Gallus gallus HSF3 – Heat shock factor protein 3

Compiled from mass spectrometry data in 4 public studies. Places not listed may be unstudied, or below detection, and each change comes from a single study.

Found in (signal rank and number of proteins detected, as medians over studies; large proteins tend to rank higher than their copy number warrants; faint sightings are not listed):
- midbrain; no. 2700 of 5800 (1 study)
- DT40 cells; no. 3000 of 6100 (1 study)

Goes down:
- chondrogenic micromass cultures from chicken embryonic limb bud chondroprogenitor cells; day 6 vs day 1 of chondrogenic culture: 3.2x (n=3)

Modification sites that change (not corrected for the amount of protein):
- S216 phosphorylation (A0A3Q2UHT8): chicken embryos (blastoderm); diapause (cold storage at 16 °C for about a week) vs fresh: 1.4x lower (n=3)
- S216 phosphorylation (A0A3Q2UHT8): chicken embryos (blastoderm); 4 h incubation at 37.8 °C vs diapause: 1.6x lower (n=3)
- S242 phosphorylation (A0A3Q2UHT8): chicken embryos (blastoderm); diapause (cold storage at 16 °C for about a week) vs fresh: 1.4x higher (n=3)
- S242 phosphorylation (A0A3Q2UHT8): chicken embryos (blastoderm); 4 h incubation at 37.8 °C vs diapause: 1.5x lower (n=3)